## Mus musculus Selenoi Ethanolaminephosphotransferase 1

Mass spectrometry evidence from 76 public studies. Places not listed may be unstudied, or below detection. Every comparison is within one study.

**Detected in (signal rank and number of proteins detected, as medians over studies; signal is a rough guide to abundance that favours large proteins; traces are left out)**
intestinal epithelial cells; #960 of 7300 (1 study)
oocytes; #1500 of 4800 (2 studies, 1400 to 1500)
quadriceps muscle; #1200 of 3100 (1 study)
sciatic nerve; #2200 of 7000 (3 studies, 1000 to 2300)
primary hepatocytes; #2000 of 4900 (2 studies, 1100 to 2800)
pancreas; #2700 of 7400 (2 studies, 2300 to 3000)
hypothalamus; #2600 of 6600 (2 studies, 1300 to 3800)
thoracic aorta; #2800 of 7900 (1 study)
skeletal muscle; #1900 of 3300 (3 studies, 910 to 5000)
hippocampal neurons; #2900 of 8000 (1 study)
GT1-7 cells; #2000 of 3700 (1 study)
intestinal organoids; #2500 of 5300 (2 studies)
primary neurons; #3300 of 9200 (1 study)
colon epithelial cells; #2400 of 4700 (1 study)
T cells; #3100 of 7400 (1 study)
bone marrow-derived macrophages; #2900 of 6400 (2 studies, 2400 to 3400)
IMG microglial cells; #3300 of 8100 (1 study)
Pfa1 cells; #2400 of 4100 (1 study)
heart; #2700 of 4900 (2 studies, 2400 to 3100)
kidney; #3400 of 7000 (2 studies, 2400 to 4300)
cardiomyocytes; #3100 of 5500 (1 study)
cortical neurons; #3300 of 6500 (2 studies, 2600 to 4100)
LM3 cells; #3200 of 5800 (1 study)
brain endothelial cells; #3400 of 6400 (2 studies, 3100 to 3700)
pancreatic islets; #4200 of 8500 (2 studies, 3000 to 5300)
hippocampus; #3700 of 6700 (2 studies, 2400 to 5100)
gastruloids; #3200 of 5000 (1 study)
CD8+ T cells; #3900 of 7100 (3 studies, 3400 to 4000)
nucleus accumbens; #3500 of 5400 (1 study)
cerebellum; #3800 of 6000 (1 study)
spleen; #4500 of 8600 (2 studies, 4200 to 4900)
stomach; #4300 of 7700 (1 study)
CD4+ T cells; #4000 of 6600 (2 studies, 3800 to 4300)
BV-2 cells; #4200 of 7100 (2 studies, 3400 to 5000)
lung fibroblasts; #4300 of 7100 (1 study)
cytotoxic T cells; #4300 of 6800 (3 studies, 3200 to 4400)
cultured microglia; #4500 of 7000 (1 study)
embryonic fibroblasts; #4500 of 6900 (10 studies, middle half 4000 to 5200)
dorsal root ganglion; #5300 of 8800 (2 studies, 3900 to 6800)
microglia; #5200 of 7800 (2 studies, 4100 to 6200)

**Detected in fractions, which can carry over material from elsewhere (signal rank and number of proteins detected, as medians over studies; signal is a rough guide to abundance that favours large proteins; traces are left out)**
brain, extracellular vesicles; #880 of 3700 (1 study)
cortical neuron soma, soma; #1200 of 5800 (1 study)
bone marrow, membranes; #2200 of 8500 (1 study)

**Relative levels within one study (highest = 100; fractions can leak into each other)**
fractions of neural stem cells: nucleus 100, whole 50, cytosol 16
fractions of 4T1 cells: 2800 g pellet 100, blebbisomes 37, large extracellular vesicles 24, motile vesicles 20, down to small extracellular vesicles 4

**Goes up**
CD19+ B cells sorted from lymph nodes of adult C57BL/6 mice | LPS and IL-4 (24 h) vs naive | 1.9-fold (n=3)
B cells purified from lymph nodes of adult C57BL/6 mice | anti-CD40 + IL-4 (40 h) vs naive | 1.6-fold (n=3)
B cells purified from lymph nodes of adult C57BL/6 mice | anti-IgM (40 h) vs naive | 2.4-fold (n=3)
B cells purified from lymph nodes of adult C57BL/6 mice | anti-IgM + anti-CD40 (40 h) vs naive | 2.2-fold (n=3)
B cells purified from lymph nodes of adult C57BL/6 mice | anti-IgM + anti-CD40 + IL-4 (40 h) vs naive | 2.2-fold (n=3)
B cells purified from lymph nodes of adult C57BL/6 mice | anti-IgM + IL-4 (40 h) vs naive | 1.7-fold (n=3)
membrane fraction of bone marrow cells from INR leukemic mice cultured ex vivo | methyl beta-cyclodextrin (24 h) vs vehicle | 2.1-fold (n=3)
mouse small intestinal organoids grown in culture | hymeglusin vs untreated control | 1.7-fold (n=3)
peptidisc membrane protein library from liver of mice | high-fat diet with ethanol in drinking water vs untreated | quantified only in Liver HFD+ethanol (n=3)

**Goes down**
splenic CD23+ B cells from mice, purified and stimulated in vitro | TLR9 ligand added vs none, in wild-type B cells stimulated with anti-IgM and anti-CD40 | 1.4-fold (n=4)
primary CD4+ T cells from mice transduced with a Foxk1 vector vs primary CD4+ T cells from mice transduced with an empty vector | FOXK1 overexpression vs empty vector, non-stimulated | 1.6-fold (n=4)
primary CD4+ T cells from mice transduced with an empty vector | CD3/CD28 activation for 48 h vs non-stimulated, empty vector | 1.5-fold (n=4)
mouse embryonic stem cell-derived gastruloids | 48 h vs 0 h | 1.7-fold (n=3)
livers of adult female mice after 24 h fasting | hepatocyte Tsc1 knockout with RagA GTP vs wild type | 1.3-fold (n=4)
sciatic nerve of C57BL/6J mice | 14-week-old vs 4-week-old females | 2.9-fold (n=3)

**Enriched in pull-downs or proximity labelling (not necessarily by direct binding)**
biotinylated proteins captured from hippocampal CA1 of mice | PSD95-TurboID in stratum oriens vs control TurboID | 2.5-fold (n=4)

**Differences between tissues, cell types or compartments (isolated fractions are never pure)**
extracellular vesicles from mouse 4T1 breast cancer cells | MoVes vs small EVs | 5.3-fold higher (n=3)
Mus musculus | isolated brain endothelial cells vs full brain tissue | 2.1-fold lower (n=4)
mouse neural stem cells | nucleus vs whole cell input | 1.8-fold higher (n=4)
mouse neural stem cells | nucleus vs cytosol | 5.2-fold higher (n=4)